# Akkermansia muciniphila Amuc_0690 (Peptidase_C39_2 domain-containing protein)

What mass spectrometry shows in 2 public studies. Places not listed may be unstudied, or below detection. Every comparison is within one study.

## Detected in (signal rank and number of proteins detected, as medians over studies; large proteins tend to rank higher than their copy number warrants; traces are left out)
• cultured cells	#920 of 1500 (1 study)

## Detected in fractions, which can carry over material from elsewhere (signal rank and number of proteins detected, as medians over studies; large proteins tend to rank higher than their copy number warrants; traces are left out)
• cultured cells, extracellular vesicles	#360 of 1200 (1 study)

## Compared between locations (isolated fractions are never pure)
• secreted fractions of Akkermansia muciniphila culture medium | extracellular vesicles vs EV-free supernatant | 11× higher (n=3)